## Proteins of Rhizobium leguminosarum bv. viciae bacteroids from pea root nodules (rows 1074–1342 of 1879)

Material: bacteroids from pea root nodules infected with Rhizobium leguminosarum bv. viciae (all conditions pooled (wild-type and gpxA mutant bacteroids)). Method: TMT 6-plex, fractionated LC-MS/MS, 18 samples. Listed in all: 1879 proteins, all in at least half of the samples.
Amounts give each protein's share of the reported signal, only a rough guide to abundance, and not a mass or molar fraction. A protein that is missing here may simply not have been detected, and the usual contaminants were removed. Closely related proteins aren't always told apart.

Uracil phosphoribosyltransferase (upp): 0.02%; Putative pyridine-nucleotide disulphide oxidoreductase (pRL110620): 0.02%; Large ribosomal subunit protein uL15 (rplO): 0.02%; Putative 4-hydroxythreonine-4-phosphate dehydrogenase (pdxA2): 0.02%; Putative substrate-binding component of ABC transporter (pRL110053): 0.02%; Putative acetyltransferase (RL1018): 0.02%; Putative NADH-ubiquinone oxidoreductase subunit (RL2085): 0.02%; Putative LacI family HTH-type transcriptional repressor (RL4145): 0.02%; Putative two-component response regulator transcriptional regulatory protein (RL3454): 0.02%; Nucleotidyl transferase AbiEii/AbiGii toxin family protein (pRL100221): 0.02%; Putative substrate-binding component of ABC transporter (pRL120685): 0.02%; Urease subunit gamma (ureA): 0.02%; Putative oxidoreductase (RL3415): 0.02%; Putative polybetahydroxybutyrate synthesis PhnA protein (phnA): 0.02%, detected in 12 of 18; Ubiquinone/menaquinone biosynthesis C-methyltransferase UbiE (ubiE): 0.02%; Putative urea amidolyase related protein (pRL120150): 0.02%; Putative enoyl-CoA hydratase/isomerase (RL0966): 0.019%; Shikimate dehydrogenase (NADP(+)) (aroE): 0.019%; YicC family protein (RL1562): 0.019%; Large ribosomal subunit protein uL24 (rplX): 0.019%; Putative cytochrome c (cycP): 0.019%; Lipoprotein (RL1109): 0.019%.
Xylose isomerase-like TIM barrel domain-containing protein (RL0987): 0.019%; Putative HlyD secretion protein (RL4180): 0.019%; Conserved hypothetical exported protein (RL3065): 0.019%; Putative alpha-L-fucosidase (pRL120678): 0.019%; Putative alcohol dehydrogenase (RL2813): 0.019%; Putative dihydroxy-acid dehydratase (ilvD4): 0.019%; Delta-aminolevulinic acid dehydratase (hemB): 0.019%; Small ribosomal subunit protein uS15 (rpsO): 0.019%; Putative arylesterase (RL2244): 0.019%; Putative alcohol dehydrogenase (RL1325): 0.019%; Putative transcriptional regulator and PTS-dependent dihydroxyacetone kinase, fusion protein (RL1751): 0.019%; Putative alcohol dehydrogenase (adhA): 0.019%; dTTP/UTP pyrophosphatase (RL0617): 0.019%; Putative dihydrodipicolinate synthase (pRL120004): 0.019%; Putative acyl-CoA dehydrogenase (pRL110386): 0.019%; Putative LysR family transcriptional regulator (RL3429): 0.019%; Putative substrate-binding component of ABC transporter (pRL110400): 0.019%; Multifunctional fusion protein (secF): 0.019%; Aspartate carbamoyltransferase catalytic subunit (pyrB): 0.019%; Heat-inducible transcription repressor HrcA (hrcA): 0.019%; Putative short-chain dehydrogenase/reductase (RL3451): 0.018%; Putative ABC transporter component (pRL90104): 0.018%.
Putative solute-binding component of ABC transporter (RL2338): 0.018%; Putative solute-binding component of ABC transporter (RL3906): 0.018%; Two-component sensor histidine kinase nitrogen regulatory protein (ntrB): 0.018%; Putative methionyl-tRNA synthetase (RL0998): 0.018%; Ribosome maturation factor RimP (rimP): 0.018%; 5-formyltetrahydrofolate cyclo-ligase (RL3979): 0.018%; Putative D-beta-hydroxybutyrate dehydrogenase like protein (bdhA2): 0.018%; Putative gluconate 5-dehydrogenase (gno2): 0.018%; Putative dehydrogenase/oxidoreductase (RL1497): 0.018%; Putative alkylated DNA repair protein (RL0039): 0.018%; Putative transmembrane AMP-binding acyltransferase family protein (RL1108): 0.018%; EVE domain-containing protein (RL4491): 0.018%; Enoyl-[acyl-carrier-protein] reductase (fabI1): 0.018%; Putative poly(3-hydroxyalkanoate) polymerase (PHA synthase) (phaC): 0.018%; Probable 5-dehydro-4-deoxyglucarate dehydratase (kdgD): 0.018%, detected in 12 of 18; Conserved hypothetical exported protein (RL4523): 0.018%; Lipoprotein-releasing system ATP-binding protein LolD (lolD): 0.018%; Putative precorrin-8x methylmutase (cobH): 0.018%; Trehalose 6-phosphate phosphatase (otsB): 0.018%, detected in 12 of 18; Putative ATP-binding component of ABC transporter (RL0197): 0.018%; UvrABC system protein C (uvrC): 0.018%, detected in 12 of 18; Putative peptidase (RL0222): 0.018%.
Putative D-amino acid dehydrogenase small subunit (RL0784): 0.018%; Putative DNA repair protein (RL3582): 0.018%; Arginase (arcA): 0.018%; Putative cation-transporting ATPase (RL1869): 0.018%; Putative 2-dehydro-3-deoxy-6-phosphogalactonate aldolase (dgoA): 0.018%; Putative glutamate synthase like small subunit protein (RL3707): 0.017%; Xylulose kinase (xylB): 0.017%; Porphobilinogen deaminase (hemC): 0.017%; Nuclear transport factor 2 family protein (RL1427): 0.017%; Putative oxidoreductase (RL0122): 0.017%, detected in 12 of 18; Putative ATP-binding component of ABC transporter (RL4609): 0.017%; Putative Malonyl CoA synthetase (matB): 0.017%; CENP-V/GFA domain-containing protein (RL0351): 0.017%; tRNA pseudouridine synthase B (truB): 0.017%; Putative pit accessory protein (pitX): 0.017%; Small ribosomal subunit protein uS12 (rpsL): 0.017%; Putative two-component response regulator transcriptional regulatory protein (RL4559): 0.017%; YCII-related domain-containing protein (RL4492): 0.017%; Putative peptidase (RL4613): 0.017%; Putative acetylpolyamine aminohydrolase (RL0259): 0.017%; NAD kinase (nadK): 0.017%; 3-oxo-tetronate kinase (pRL120614): 0.017%.
UPF0229 protein RL3273 (RL3273): 0.017%; Putative methyltransferase (RL0244): 0.017%; Homogentisate 1,2-dioxygenase (hmgA): 0.017%; GTPase Era (era): 0.017%; Putative haloacid dehydrogenase hydrolase (RL0873): 0.017%; Thymidylate synthase (thyA): 0.017%, detected in 12 of 18; Putative rhamnose isomerase with a role in competition for nodulation (rhaI): 0.017%; Putative transmembrane protein (RL3502): 0.017%; UDP-N-acetylmuramoylalanine--D-glutamate ligase (murD): 0.017%; Beta-lactamase (RL1352): 0.017%; Diaminopimelate epimerase (dapF): 0.017%; Putative transmembrane cytochrome oxidase subunit (fixN1): 0.017%; Phosphoribosylglycinamide formyltransferase (purN): 0.017%; Putative component of ABC transporter (RL2010): 0.017%; Peptide deformylase (def): 0.017%; Alkyl hydroperoxide reductase AhpD (RL1038): 0.017%, detected in 12 of 18; Right handed beta helix domain-containing protein (RL0663): 0.017%; Putative phenazine biosynthesis protein (RL3189): 0.017%; GNAT family N-acetyltransferase (RL1976): 0.017%, detected in 12 of 18; Probable acetoacetate decarboxylase (adc): 0.017%; Segregation and condensation protein B (scpB): 0.016%, detected in 12 of 18; Putative AraC family transcriptional regulator (RL3211): 0.016%, detected in 12 of 18.
Putative aldolase (RL0646): 0.016%; Putative aminomethyltransferase/glycine cleavage protein (pRL110552): 0.016%; Putative enoyl-CoA hydratase (RL1675): 0.016%, detected in 12 of 18; Putative TfoX family protein (RL2596): 0.016%; DUF917 family protein (RL0366): 0.016%; Aminotransferase class V-fold PLP-dependent enzyme (pRL110458): 0.016%; Uncharacterized protein (pRL110527): 0.016%; Methyltransferase type 11 domain-containing protein (RL4291): 0.016%, detected in 12 of 18; Metallo-beta-lactamase domain-containing protein (RL1134): 0.016%; Putative alpha-N-arabinofuranosidase (abfA): 0.016%; Large ribosomal subunit protein bL31 (rpmE): 0.016%; Putative dehydrogenase (pRL90273): 0.016%; Putative transporter component (pRL90105): 0.016%; Putative ATP-binding component of ABC transporter (RL1534): 0.016%, detected in 12 of 18; Acyl-[acyl-carrier-protein]--UDP-N-acetylglucosamine O-acyltransferase (lpxA): 0.016%; Putative replication protein (repAp7c): 0.016%; Putative N-acetylglucosamine-6-phosphate deacetylase (nagA): 0.016%; Transcriptional regulator (pRL100146): 0.016%; Putative inositol-1-monophosphatase (RL2621): 0.016%; Putative nitrogen fixation protein (RL2530): 0.016%; Putative solute-binding component of ABC transporter (RL2345): 0.016%; Diaminopimelate decarboxylase (lysA): 0.016%.
Putative endoribonuclease-L-PSP family protein (RL2218): 0.016%, detected in 12 of 18; Uncharacterized protein (pRL70167): 0.016%; Glycoside hydrolase family 127 protein (RL4374): 0.016%; Putative FAD-dependent dehydrogenase/oxidoreductase (RL3261): 0.016%; Metallo-beta-lactamase domain-containing protein (pRL110071): 0.016%; Putative dehydrogenase (pRL90176): 0.016%; Orotidine 5'-phosphate decarboxylase (pyrF): 0.016%; Putative P-protein [includes: chorismate mutase and prephenate dehydrogenase] (RL0139): 0.016%; ABM domain-containing protein (RL3691): 0.016%; GcrA cell cycle regulator (RL0548): 0.016%; Phosphoglycolate phosphatase (gph): 0.016%; Putative nodulin-related transmembrane protein (RL2270): 0.016%; DNA polymerase III subunit alpha (dnaE3): 0.016%; DNA primase (dnaG): 0.016%; Probable phosphoketolase (RL0066): 0.016%; Putative substrate-binding component of ABC transporter (pRL120172): 0.015%; Putative lyase (RL0443): 0.015%; ADP/GDP-polyphosphate phosphotransferase (RL0539): 0.015%; Putative transmembrane protein (RL2603): 0.015%, detected in 12 of 18; Putative substrate-binding component of ABC transporter (pRL100263): 0.015%; Ribosomal RNA small subunit methyltransferase E (RL0856): 0.015%; Putative ATP-binding component of ABC transporter (RL4401): 0.015%.
Putative transmembrane protein (RL3450): 0.015%; S-formylglutathione hydrolase (esd): 0.015%; Class I SAM-dependent methyltransferase (RL0803): 0.015%; Peroxiredoxin (RL2387): 0.015%, detected in 12 of 18; Uncharacterized protein (RL2016): 0.015%, detected in 12 of 18; Putative hydroxylchloroatrazine ethylaminohydrolase (atzB): 0.015%; Ribulose-phosphate 3-epimerase (rpe): 0.015%; Pantothenate kinase (coaA): 0.015%; Putative coenzyme A transferase (pRL90030): 0.015%; Ubiquinol-cytochrome c chaperone domain-containing protein (RL1636): 0.015%; Activator of Hsp90 ATPase homologue 1/2-like C-terminal domain-containing protein (RL3999): 0.015%; Histidine phosphatase family protein (RL2644): 0.015%; Putative adenosylmethionine-8-amino-7-oxononanoate aminotransferase (7,8-diamino-pelargonic acid aminotransferase) (Dapa aminotransferase) (optE): 0.015%; Putative two-component response regulator transcriptional regulatory protein (RL1441): 0.015%; tRNA threonylcarbamoyladenosine biosynthesis protein TsaE (RL0029): 0.015%; Conserved hypothetical exported protein (RL2570): 0.015%, detected in 12 of 18; tRNA (cytidine/uridine-2-O-)-methyltransferase TrmJ (trmJ): 0.015%; Putative ATP-binding component of ABC transporter (RL0517): 0.015%; Mannonate dehydratase (uxuA): 0.015%; Putative transmembrane TIM family protein (pRL90272): 0.015%; Co-chaperone DjlA N-terminal domain-containing protein (RL4499): 0.015%; Putative nitrogen regulatory IIA protein (EIIA Ntr) (pRL110376): 0.015%.
Putative Xaa-Pro dipeptidase (RL3466): 0.015%; Putative 2-dehydro-3-deoxygluconokinase (kdgK): 0.014%; Putative arginine catabolism protein (RL0291): 0.014%; Succinyl-diaminopimelate desuccinylase (dapE): 0.014%; SH3b domain-containing protein (RL0155): 0.014%; Heat shock protein HspQ (RL2391): 0.014%, detected in 12 of 18; DNA helicase (pcrA): 0.014%; Putative aldolase (pRL120027): 0.014%; VOC domain-containing protein (RL0672): 0.014%; Putative methytransferase (pRL120236): 0.014%; Ribose-5-phosphate isomerase A (rpiA): 0.014%; SPOR domain-containing protein (RL2042): 0.014%; Putative kinase (RL4221): 0.014%; Creatininase family protein (RL4147): 0.014%; Dihydroorotase (pyrC): 0.014%; Putative RepA replication protein (repAp10a): 0.014%; 3-keto-5-aminohexanoate cleavage protein (RL2483): 0.014%; Bifunctional glutamine synthetase adenylyltransferase/adenylyl-removing enzyme (glnE): 0.014%; Putative beta-xylosidase (xynB): 0.014%; Putative dihydroxyacetone kinase (dhaK1): 0.014%; tRNA pseudouridine synthase A (truA): 0.014%; Putative glycosyl transferase (pssS): 0.014%, detected in 12 of 18.
LexA repressor (lexA): 0.014%; VOC domain-containing protein (RL1211): 0.014%; Efflux pump membrane transporter (RL3774): 0.014%; 4-hydroxy-3-methylbut-2-enyl diphosphate reductase (ispH): 0.014%; Putative ATP-binding component of ABC transporter (RL4174): 0.014%; 4-deoxy-L-threo-5-hexosulose-uronate ketol-isomerase (kduI): 0.014%; Putative hemolysin-like protein (RL0392): 0.014%, detected in 12 of 18; Putative replication protein B (repBp12): 0.014%; Putative D-beta-hydroxybutyrate dehydrogenase (bdhA1): 0.014%, detected in 12 of 18; Uncharacterized protein (RL2078): 0.014%; Transmembrane protein (RL1179): 0.014%, detected in 12 of 18; Activator of Hsp90 ATPase homologue 1/2-like C-terminal domain-containing protein (RL1213): 0.014%; Putative membrane-bound lytic murein transglycosylase a (mltA): 0.014%; Conserved hypothetical exported protein (RL2491): 0.014%; Putative histidine degradation related amidohydrolase (pRL110207): 0.014%, detected in 12 of 18; Large ribosomal subunit protein uL13 (rplM): 0.013%; Putative Arc family transcriptional regulator (RL3951): 0.013%; Fumarylacetoacetase-like C-terminal domain-containing protein (pRL110407): 0.013%; UPF0303 protein RL3365 (RL3365): 0.013%; Putative solute-binding component of ABC transporter (RL3862): 0.013%; Putative acetyltransferase (RL3770): 0.013%; Putative replication protein (repBp9): 0.013%.
Putative two-component response regulator transcriptional regulatory protein (RL3758): 0.013%; Putative dipeptidyl-peptidase (RL0224): 0.013%; Putative chaperone protein (RL2565): 0.013%; Putative HesB nitrogen fixation family protein (sufA): 0.013%; Thiamine-phosphate synthase (thiE): 0.013%; Putative TRAP family solute-binding component of C4-dicarboxylate transporter (RL4358): 0.013%; Nucleotidyltransferase-like domain-containing protein (pRL110209): 0.013%, detected in 12 of 18; Peptidase T (pepT): 0.013%; Putative methyltransferase (RL0323): 0.013%; Putative ubiquinol oxidase polypeptide II (cyoAp11): 0.013%; Ribosomal silencing factor RsfS (rsfS): 0.013%, detected in 12 of 18; Putative transmembrane cation transport ATPase (RL4262): 0.013%, detected in 12 of 18; Putative pentapeptide repeat protein (RL1369): 0.013%, detected in 12 of 18; Putative Ubiquinone/menaquinone biosynthesis methyltransferase (RL2712): 0.013%; Thioredoxin reductase (trxB): 0.013%; Acetate kinase (pduW): 0.013%; Putative TPR repeat family protein (RL4131): 0.013%, detected in 12 of 18; Putative transmembrane ion efflux system protein (RL0682): 0.013%; Ribonuclease R (rnr): 0.013%; Putative oxidoreductase (ordL): 0.013%, detected in 12 of 18; histidine kinase (RL2463): 0.013%; Histidine phosphatase family protein (RL0332): 0.013%.
Putative gluconate 5-dehydrogenase (RL2835): 0.013%; Putative succinate-semialdehyde dehydrogenase (gabD1): 0.013%; Alanine racemase (RL1550): 0.013%; Putative ferredoxin, 2Fe-2S (fdxB2): 0.013%, detected in 12 of 18; Putative racemase (pRL120785): 0.013%; Tripartite tricarboxylate transporter substrate binding protein (RL4019): 0.013%; Puative substrate-binding ABC transporter protein (pRL110448): 0.013%, detected in 12 of 18; ABC-type transport auxiliary lipoprotein component domain-containing protein (RL2658): 0.013%, detected in 12 of 18; Putative NAD-dependent formate dehydrogenase beta subunit (fdsB): 0.013%; Putative LysR family transcriptional regulator (pRL110160): 0.013%; Putative Dsb family thioredoxin protein (RL2388): 0.013%; Putative formiminoglutamase (pRL110204): 0.013%, detected in 12 of 18; DUF1036 domain-containing protein (RL4061): 0.013%, detected in 12 of 18; Ribosome-binding factor A (rbfA): 0.013%, detected in 12 of 18; MIP18 family-like domain-containing protein (sufX): 0.013%; GP-PDE domain-containing protein (pRL90263): 0.013%; Putative electron transfer flavoprotein alpha-subunit (etfA2): 0.012%; Putative aspartate racemase (asr): 0.012%; Putative guanine/cytosine deaminase (RL2287): 0.012%; Putative L-lactate dehydrogenase (lldD2): 0.012%, detected in 12 of 18; Phosphoglucosamine mutase (glmM): 0.012%; Putative ornithine cyclodeaminase (arcB1): 0.012%, detected in 12 of 18.
Putative methyltransferase (RL2064): 0.012%, detected in 12 of 18; site-specific DNA-methyltransferase (adenine-specific) (RL4665): 0.012%; Putative cystathionine gamma synathase/methionine gamma lyase (pRL120373): 0.012%, detected in 12 of 18; Shikimate kinase (aroK): 0.012%, detected in 12 of 18; Member of rubrerythrin family of electron transporters (mbfA): 0.012%.